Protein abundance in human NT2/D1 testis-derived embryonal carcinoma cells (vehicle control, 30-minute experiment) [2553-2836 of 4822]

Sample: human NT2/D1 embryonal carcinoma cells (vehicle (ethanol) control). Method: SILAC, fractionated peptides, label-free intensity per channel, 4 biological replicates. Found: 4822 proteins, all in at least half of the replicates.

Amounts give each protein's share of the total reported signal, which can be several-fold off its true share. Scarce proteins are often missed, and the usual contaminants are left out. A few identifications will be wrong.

| rank | gene name | protein name | abundance (ppm) |
| --- | --- | --- | --- |
| 2553 | PLEKHO2/PLIN4 | Pleckstrin homology domain-containing family O member 2 | 19 |
| 2554 | BLM | RecQ-like DNA helicase BLM | 19 |
| 2555 | CPD | Carboxypeptidase D | 19 |
| 2556 | AARSD1 | Alanyl-tRNA editing protein Aarsd1 | 19 |
| 2557 | CSK | Tyrosine-protein kinase CSK | 19 |
| 2558 | DAXX | Death domain-associated protein 6 | 19 |
| 2559 | ZNF512 | Zinc finger protein 512 | 19 |
| 2560 | INA | Alpha-internexin | 19 |
| 2561 | TBL2 | Transducin beta-like protein 2 | 19 |
| 2562 | FAM120A | Constitutive coactivator of PPAR-gamma-like protein 1 | 19 |
| 2563 | PML | Protein PML | 19 |
| 2564 | APLP2 | Amyloid beta precursor like protein 2 | 19 |
| 2565 | ORC4 | Origin recognition complex subunit 4 | 19 |
| 2566 | PTGR2 | Prostaglandin reductase 2 | 19 |
| 2567 | MYH14 | Myosin-14 | 19 |
| 2568 | CDC16 | Cell division cycle protein 16 homolog | 19 |
| 2569 | NUP85 | Nuclear pore complex protein Nup85 | 19 |
| 2570 | NECAP1 | Adaptin ear-binding coat-associated protein 1 | 19 |
| 2571 | DYNC1LI2 | Cytoplasmic dynein 1 light intermediate chain 2 | 19 |
| 2572 | ANKLE2 | Ankyrin repeat and LEM domain-containing protein 2 | 18 |
| 2573 | BDH2 | Dehydrogenase/reductase SDR family member 6 | 18 |
| 2574 | TPD52 | Tumor protein D52 | 18 |
| 2575 | SCYL1 | N-terminal kinase-like protein | 18 |
| 2576 | ABI2 | Abl interactor 2 | 18 |
| 2577 | TNPO2 | Transportin-2 | 18 |
| 2578 | KEAP1 | Kelch-like ECH-associated protein 1 | 18 |
| 2579 | LPP | Lipoma-preferred partner | 18 |
| 2580 | CEP164 | Centrosomal protein of 164 kDa | 18 |
| 2581 | POLR3A | DNA-directed RNA polymerase III subunit RPC1 | 18 |
| 2582 | ALLC | Probable inactive allantoicase | 18 |
| 2583 | SLC5A6 | Sodium-dependent multivitamin transporter | 18 |
| 2584 | ATAD3B | ATPase family AAA domain-containing protein 3B | 18 |
| 2585 | TP53BP2 | Apoptosis-stimulating of p53 protein 2 | 18 |
| 2586 | MFF | Mitochondrial fission factor | 18 |
| 2587 | XAB2 | Pre-mRNA-splicing factor SYF1 | 18 |
| 2588 | OLFML3 | Olfactomedin-like protein 3 | 18 |
| 2589 | XPO4 | Exportin-4 | 18 |
| 2590 | THBS1 | Thrombospondin-1 | 18 |
| 2591 | CTCF | Transcriptional repressor CTCF | 18 |
| 2592 | PTX4/ZBTB38 | Pentraxin-4 | 18 |
| 2593 | SHROOM2 | Protein Shroom2 | 18 |
| 2594 | NELFA | Negative elongation factor A | 18 |
| 2595 | RBM19 | Probable RNA-binding protein 19 | 18 |
| 2596 | INTS10 | Integrator complex subunit 10 | 18 |
| 2597 | CWC15 | Spliceosome-associated protein CWC15 homolog | 18 |
| 2598 | DYNLRB1 | Dynein light chain roadblock-type 1 | 18 |
| 2599 | STXBP3 | Syntaxin-binding protein 3 | 18 |
| 2600 | CCZ1B | Vacuolar fusion protein CCZ1 homolog B | 18 |
| 2601 | SRP19 | Signal recognition particle 19 kDa protein | 18 |
| 2602 | LARP4B | La-related protein 4B | 18 |
| 2603 | GOLGA4 | Golgin subfamily A member 4 | 18 |
| 2604 | ZCCHC17 | Zinc finger CCHC domain-containing protein 17 | 18 |
| 2605 | ASPH | Aspartyl/asparaginyl beta-hydroxylase | 18 |
| 2606 | CTNNA2 | Catenin alpha-2 | 18 |
| 2607 | ADD3 | Gamma-adducin | 18 |
| 2608 | LRP4 | Low-density lipoprotein receptor-related protein 4 | 18 |
| 2609 | CCDC86 | Coiled-coil domain-containing protein 86 | 18 |
| 2610 | SURF2 | Surfeit locus protein 2 | 18 |
| 2611 | SULF1 | Extracellular sulfatase Sulf-1 | 18 |
| 2612 | ECT2 | Protein ECT2 | 18 |
| 2613 | PXDN | Peroxidasin homolog | 18 |
| 2614 | PTBP3 | Polypyrimidine tract-binding protein 3 | 18 |
| 2615 | ATP13A1 | Endoplasmic reticulum transmembrane helix translocase | 17 |
| 2616 | UBXN4 | UBX domain-containing protein 4 | 17 |
| 2617 | CHEK2 | Serine/threonine-protein kinase Chk2 | 17 |
| 2618 | PDE4DIP | Myomegalin | 17 |
| 2619 | NENF | Neudesin | 17 |
| 2620 | HMGA2 | High mobility group protein HMGI-C | 17 |
| 2621 | TFIP11 | Tuftelin-interacting protein 11 | 17 |
| 2622 | DCAF13 | DDB1- and CUL4-associated factor 13 | 17 |
| 2623 | KDM4A | Lysine-specific demethylase 4A | 17 |
| 2624 | ERGIC1 | Endoplasmic reticulum-Golgi intermediate compartment protein 1 | 17 |
| 2625 | LRRC41 | Leucine-rich repeat-containing protein 41 | 17 |
| 2626 | NDUFB1 | NADH dehydrogenase [ubiquinone] 1 beta subcomplex subunit 1 | 17 |
| 2627 | MRI1 | Methylthioribose-1-phosphate isomerase | 17 |
| 2628 | LEMD2 | LEM domain-containing protein 2 | 17 |
| 2629 | FTSJ1 | tRNA (cytidine(32)/guanosine(34)-2'-O)-methyltransferase | 17 |
| 2630 | CPPED1 | Serine/threonine-protein phosphatase CPPED1 | 17 |
| 2631 | ZNF75D/AJAP1 | Zinc finger protein 75D | 17 |
| 2632 | SMARCAD1 | SWI/SNF-related matrix-associated actin-dependent regulator of chromatin subfamily A containing DEAD/H box 1 | 17 |
| 2633 | EIF2B2 | Translation initiation factor eIF2B subunit beta | 17 |
| 2634 | MAD1L1 | Mitotic spindle assembly checkpoint protein MAD1 | 17 |
| 2635 | DCPS | m7GpppX diphosphatase | 17 |
| 2636 | SMAD1 | Mothers against decapentaplegic homolog 1 | 17 |
| 2637 | GAMT | Guanidinoacetate N-methyltransferase | 17 |
| 2638 | TP53I11 | Tumor protein p53-inducible protein 11 | 17 |
| 2639 | DDRGK1 | DDRGK domain-containing protein 1 | 17 |
| 2640 | ASAH1 | Acid ceramidase | 17 |
| 2641 | RAB9A | Ras-related protein Rab-9A | 17 |
| 2642 | ATP6V1C1 | V-type proton ATPase subunit C 1 | 17 |
| 2643 | EP300 | Histone acetyltransferase p300 | 17 |
| 2644 | DHX57 | Putative ATP-dependent RNA helicase DHX57 | 17 |
| 2645 | NSA2 | Ribosome biogenesis protein NSA2 homolog | 17 |
| 2646 | TBC1D5 | TBC1 domain family member 5 | 17 |
| 2647 | DDX51 | ATP-dependent RNA helicase DDX51 | 17 |
| 2648 | UFL1 | E3 UFM1-protein ligase 1 | 17 |
| 2649 | DERL1 | Derlin-1 | 17 |
| 2650 | TOMM20 | Mitochondrial import receptor subunit TOM20 homolog | 17 |
| 2651 | NDUFAF2 | NADH dehydrogenase [ubiquinone] 1 alpha subcomplex assembly factor 2 | 17 |
| 2652 | TBC1D9B | TBC1 domain family member 9B | 17 |
| 2653 | CA14 | Carbonic anhydrase 14 | 17 |
| 2654 | NOL11 | Nucleolar protein 11 | 17 |
| 2655 | NUDT2 | Bis(5'-nucleosyl)-tetraphosphatase [asymmetrical] | 17 |
| 2656 | KDM2A | Lysine-specific demethylase 2A | 17 |
| 2657 | POLR2I | DNA-directed RNA polymerase II subunit RPB9 | 17 |
| 2658 | SGF29 | SAGA-associated factor 29 | 17 |
| 2659 | KIF2A | Kinesin-like protein KIF2A | 17 |
| 2660 | HOOK1 | Protein Hook homolog 1 | 17 |
| 2661 | MICAL1 | [F-actin]-monooxygenase MICAL1 | 17 |
| 2662 | ATP2C1 | Calcium-transporting ATPase type 2C member 1 | 17 |
| 2663 | SCN1B | Sodium channel regulatory subunit beta-1 | 17 |
| 2664 | CPEB2 | Cytoplasmic polyadenylation element-binding protein 2 | 17 |
| 2665 | WDFY1 | WD repeat and FYVE domain-containing protein 1 | 17 |
| 2666 | EIPR1 | EARP and GARP complex-interacting protein 1 | 17 |
| 2667 | RRAS2 | Ras-related protein R-Ras2 | 17 |
| 2668 | TTN | Titin | 17 |
| 2669 | NBPF3/ARB2A | NBPF family member NBPF3 | 17 |
| 2670 | FBXO22 | F-box only protein 22 | 17 |
| 2671 | MCAM | Cell surface glycoprotein MUC18 | 16 |
| 2672 | RYR2 | Ryanodine receptor 2 | 16 |
| 2673 | AURKA | Aurora kinase A | 16 |
| 2674 | HAUS8 | HAUS augmin-like complex subunit 8 | 16 |
| 2675 | BAG4 | BAG family molecular chaperone regulator 4 | 16 |
| 2676 | REEP6 | Receptor expression-enhancing protein 6 | 16 |
| 2677 | CACNA2D1 | Voltage-dependent calcium channel subunit alpha-2/delta-1 | 16 |
| 2678 | RBM28 | RNA-binding protein 28 | 16 |
| 2679 | PLPP3 | Phospholipid phosphatase 3 | 16 |
| 2680 | SNX4 | Sorting nexin-4 | 16 |
| 2681 | NUDT3 | Diphosphoinositol polyphosphate phosphohydrolase 1 | 16 |
| 2682 | LDLR | Low-density lipoprotein receptor | 16 |
| 2683 | RABL3 | Rab-like protein 3 | 16 |
| 2684 | PPP4R2 | Serine/threonine-protein phosphatase 4 regulatory subunit 2 | 16 |
| 2685 | CGGBP1 | CGG triplet repeat-binding protein 1 | 16 |
| 2686 | ZCCHC3 | Zinc finger CCHC domain-containing protein 3 | 16 |
| 2687 | NUDT16 | U8 snoRNA-decapping enzyme | 16 |
| 2688 | CNOT11 | CCR4-NOT transcription complex subunit 11 | 16 |
| 2689 | DCP2 | m7GpppN-mRNA hydrolase | 16 |
| 2690 | RHOG | Rho-related GTP-binding protein RhoG | 16 |
| 2691 | ERAP1 | Endoplasmic reticulum aminopeptidase 1 | 16 |
| 2692 | RBM38/RBM24 | RNA-binding protein 38 | 16 |
| 2693 | DDX52 | Probable ATP-dependent RNA helicase DDX52 | 16 |
| 2694 | C1orf122 | Uncharacterized protein C1orf122 | 16 |
| 2695 | PHC1 | Polyhomeotic-like protein 1 | 16 |
| 2696 | CDK9 | Cyclin-dependent kinase 9 | 16 |
| 2697 | KRI1 | Protein KRI1 homolog | 16 |
| 2698 | DDA1 | DET1- and DDB1-associated protein 1 | 16 |
| 2699 | PPP4R4/THSD4 | Serine/threonine-protein phosphatase 4 regulatory subunit 4 | 16 |
| 2700 | XPC | DNA repair protein complementing XP-C cells | 16 |
| 2701 | LRAT | Lecithin retinol acyltransferase | 16 |
| 2702 | EMC7 | Endoplasmic reticulum membrane protein complex subunit 7 | 16 |
| 2703 | TINAGL1 | Tubulointerstitial nephritis antigen-like | 16 |
| 2704 | ASF1B | Histone chaperone ASF1B | 16 |
| 2705 | QSOX2 | Sulfhydryl oxidase 2 | 16 |
| 2706 | LLGL1 | Lethal(2) giant larvae protein homolog 1 | 16 |
| 2707 | NXF5 | Nuclear RNA export factor 5 | 16 |
| 2708 | EPHB4 | Ephrin type-B receptor 4 | 16 |
| 2709 | FAN1 | Fanconi-associated nuclease 1 | 16 |
| 2710 | PROM1 | Prominin-1 | 16 |
| 2711 | NQO1 | NAD(P)H dehydrogenase [quinone] 1 | 16 |
| 2712 | HEBP2 | Heme-binding protein 2 | 16 |
| 2713 | TCF25 | Ribosome quality control complex subunit TCF25 | 16 |
| 2714 | UVSSA | UV-stimulated scaffold protein A | 16 |
| 2715 | UTP3 | Something about silencing protein 10 | 16 |
| 2716 | METTL15/ZDHHC21/PLXNA3 | 12S rRNA N(4)-cytidine methyltransferase METTL15 | 16 |
| 2717 | ARID3A | AT-rich interactive domain-containing protein 3A | 16 |
| 2718 | PHACTR4 | Phosphatase and actin regulator 4 | 16 |
| 2719 | RCOR1 | REST corepressor 1 | 16 |
| 2720 | ANK3 | Ankyrin-3 | 16 |
| 2721 | UQCRQ | Cytochrome b-c1 complex subunit 8 | 16 |
| 2722 | HAX1 | HCLS1-associated protein X-1 | 16 |
| 2723 | ADPRS | ADP-ribosylhydrolase ARH3 | 16 |
| 2724 | HMOX1 | Heme oxygenase 1 | 16 |
| 2725 | BET1L | BET1-like protein | 16 |
| 2726 | CDCA7L | Cell division cycle-associated 7-like protein | 16 |
| 2727 | HDAC7 | Histone deacetylase 7 | 16 |
| 2728 | EXOC5 | Exocyst complex component 5 | 16 |
| 2729 | CLIP1 | CAP-Gly domain-containing linker protein 1 | 16 |
| 2730 | TERF2IP | Telomeric repeat-binding factor 2-interacting protein 1 | 16 |
| 2731 | POLR1F | DNA-directed RNA polymerase I subunit RPA43 | 15 |
| 2732 | SLC25A12 | Electrogenic aspartate/glutamate antiporter SLC25A12, mitochondrial | 15 |
| 2733 | AURKB | Aurora kinase B | 15 |
| 2734 | PITPNM2 | Membrane-associated phosphatidylinositol transfer protein 2 | 15 |
| 2735 | MESP1 | Mesoderm posterior protein 1 | 15 |
| 2736 | DAGLB | Diacylglycerol lipase-beta | 15 |
| 2737 | FAR1 | Fatty acyl-CoA reductase 1 | 15 |
| 2738 | ATP6V1F | V-type proton ATPase subunit F | 15 |
| 2739 | CDC27 | Cell division cycle protein 27 homolog | 15 |
| 2740 | ATG16L1 | Autophagy-related protein 16-1 | 15 |
| 2741 | NELFE | Negative elongation factor E | 15 |
| 2742 | SELENOF | Selenoprotein F | 15 |
| 2743 | SCYL2 | SCY1-like protein 2 | 15 |
| 2744 | GEMIN7 | Gem-associated protein 7 | 15 |
| 2745 | HPF1 | Histone PARylation factor 1 | 15 |
| 2746 | UTP6 | U3 small nucleolar RNA-associated protein 6 homolog | 15 |
| 2747 | TJP2 | Tight junction protein 2 | 15 |
| 2748 | POLD3 | DNA polymerase delta subunit 3 | 15 |
| 2749 | ASPSCR1 | Tether containing UBX domain for GLUT4 | 15 |
| 2750 | NPHP3/EPS8 | Nephrocystin-3 | 15 |
| 2751 | PMAIP1 | Phorbol-12-myristate-13-acetate-induced protein 1 | 15 |
| 2752 | UBE2G1 | Ubiquitin-conjugating enzyme E2 G1 | 15 |
| 2753 | LTN1 | E3 ubiquitin-protein ligase listerin | 15 |
| 2754 | APIP | Methylthioribulose-1-phosphate dehydratase | 15 |
| 2755 | DCAF17 | DDB1- and CUL4-associated factor 17 | 15 |
| 2756 | TSC1 | Hamartin | 15 |
| 2757 | PKN2 | Serine/threonine-protein kinase N2 | 15 |
| 2758 | TSC22D1 | TSC22 domain family protein 1 | 15 |
| 2759 | CDC23 | Cell division cycle protein 23 homolog | 15 |
| 2760 | SEC62 | Translocation protein SEC62 | 15 |
| 2761 | C1orf87 | Uncharacterized protein C1orf87 | 15 |
| 2762 | SH2D4A | SH2 domain-containing protein 4A | 15 |
| 2763 | FRAS1 | Extracellular matrix organizing protein FRAS1 | 15 |
| 2764 | MED29 | Mediator of RNA polymerase II transcription subunit 29 | 15 |
| 2765 | IMPA1 | Inositol monophosphatase 1 | 15 |
| 2766 | JMJD6 | Bifunctional arginine demethylase and lysyl-hydroxylase JMJD6 | 15 |
| 2767 | CRNKL1 | Crooked neck-like protein 1 | 15 |
| 2768 | RNF181 | E3 ubiquitin-protein ligase RNF181 | 15 |
| 2769 | RIMOC1 | RAB7A-interacting MON1-CCZ1 complex subunit 1 | 15 |
| 2770 | CIAO2A | Cytosolic iron-sulfur assembly component 2A | 15 |
| 2771 | CISD1 | CDGSH iron-sulfur domain-containing protein 1 | 15 |
| 2772 | DPH2 | 2-(3-amino-3-carboxypropyl)histidine synthase subunit 2 | 15 |
| 2773 | MAPRE2 | Microtubule-associated protein RP/EB family member 2 | 15 |
| 2774 | LRRC8A | Volume-regulated anion channel subunit LRRC8A | 15 |
| 2775 | ZNF655 | Zinc finger protein 655 | 15 |
| 2776 | VRTN | Vertnin | 15 |
| 2777 | GINS1 | DNA replication complex GINS protein PSF1 | 15 |
| 2778 | SLC7A3 | Cationic amino acid transporter 3 | 15 |
| 2779 | HIKESHI | Protein Hikeshi | 15 |
| 2780 | MAPKAPK2 | MAP kinase-activated protein kinase 2 | 15 |
| 2781 | BUB1 | Mitotic checkpoint serine/threonine-protein kinase BUB1 | 15 |
| 2782 | ANAPC5 | Anaphase-promoting complex subunit 5 | 15 |
| 2783 | NAA20 | N-alpha-acetyltransferase 20 | 15 |
| 2784 | EIF1AD | Probable RNA-binding protein EIF1AD | 15 |
| 2785 | TBK1 | Serine/threonine-protein kinase TBK1 | 15 |
| 2786 | DNAJC13 | DnaJ homolog subfamily C member 13 | 15 |
| 2787 | PLBD1 | Phospholipase B-like 1 | 15 |
| 2788 | MFSD10 | Major facilitator superfamily domain-containing protein 10 | 14 |
| 2789 | GIT1 | ARF GTPase-activating protein GIT1 | 14 |
| 2790 | GET4 | Golgi to ER traffic protein 4 homolog | 14 |
| 2791 | STX12 | Syntaxin-12 | 14 |
| 2792 | TPM2 | Tropomyosin beta chain | 14 |
| 2793 | C5orf22 | UPF0489 protein C5orf22 | 14 |
| 2794 | ZSCAN10 | Zinc finger and SCAN domain-containing protein 10 | 14 |
| 2795 | COPS7A | COP9 signalosome complex subunit 7a | 14 |
| 2796 | LSM4 | U6 snRNA-associated Sm-like protein LSm4 | 14 |
| 2797 | SFT2D3 | Vesicle transport protein SFT2C | 14 |
| 2798 | ANXA4 | Annexin A4 | 14 |
| 2799 | SDAD1 | Protein SDA1 homolog | 14 |
| 2800 | NCAPD3 | Condensin-2 complex subunit D3 | 14 |
| 2801 | SYNE2 | Nesprin-2 | 14 |
| 2802 | HM13 | Signal peptide peptidase | 14 |
| 2803 | ZBTB8OS | Protein archease | 14 |
| 2804 | ZPR1 | Zinc finger protein ZPR1 | 14 |
| 2805 | SLC44A1 | Choline transporter-like protein 1 | 14 |
| 2806 | TRIM22 | E3 ubiquitin-protein ligase TRIM22 | 14 |
| 2807 | UTP4 | U3 small nucleolar RNA-associated protein 4 homolog | 14 |
| 2808 | NOB1 | RNA-binding protein NOB1 | 14 |
| 2809 | GINS4 | DNA replication complex GINS protein SLD5 | 14 |
| 2810 | BABAM1 | BRISC and BRCA1-A complex member 1 | 14 |
| 2811 | PBX3 | Pre-B-cell leukemia transcription factor 3 | 14 |
| 2812 | GCC1 | GRIP and coiled-coil domain-containing protein 1 | 14 |
| 2813 | VAV2 | Guanine nucleotide exchange factor VAV2 | 14 |
| 2814 | TMEM126A | Transmembrane protein 126A | 14 |
| 2815 | CERS2 | Ceramide synthase 2 | 14 |
| 2816 | DDX49 | Probable ATP-dependent RNA helicase DDX49 | 14 |
| 2817 | CREM | cAMP-responsive element modulator | 14 |
| 2818 | CBR3 | Carbonyl reductase [NADPH] 3 | 14 |
| 2819 | NELFCD | Negative elongation factor C/D | 14 |
| 2820 | CDK12 | Cyclin-dependent kinase 12 | 14 |
| 2821 | SBNO1 | Protein strawberry notch homolog 1 | 14 |
| 2822 | ITGB5 | Integrin beta-5 | 14 |
| 2823 | PREB | Guanine nucleotide-exchange factor SEC12 | 14 |
| 2824 | VIRMA | Protein virilizer homolog | 14 |
| 2825 | UBL7 | Ubiquitin-like protein 7 | 14 |
| 2826 | NOS1AP | Carboxyl-terminal PDZ ligand of neuronal nitric oxide synthase protein | 14 |
| 2827 | RAB4B/RDUR | Ras-related protein Rab-4B | 14 |
| 2828 | SAAL1 | Protein SAAL1 | 14 |
| 2829 | DNMBP | Dynamin-binding protein | 14 |
| 2830 | AK1 | Adenylate kinase isoenzyme 1 | 14 |
| 2831 | SURF6/PCDHB16 | Surfeit locus protein 6 | 14 |
| 2832 | PSMG2 | Proteasome assembly chaperone 2 | 14 |
| 2833 | UBAC2 | Ubiquitin-associated domain-containing protein 2 | 14 |
| 2834 | TMEM106B | Transmembrane protein 106B | 14 |
| 2835 | OGFR | Opioid growth factor receptor | 14 |
| 2836 | TRMT6 | tRNA (adenine(58)-N(1))-methyltransferase non-catalytic subunit TRM6 | 14 |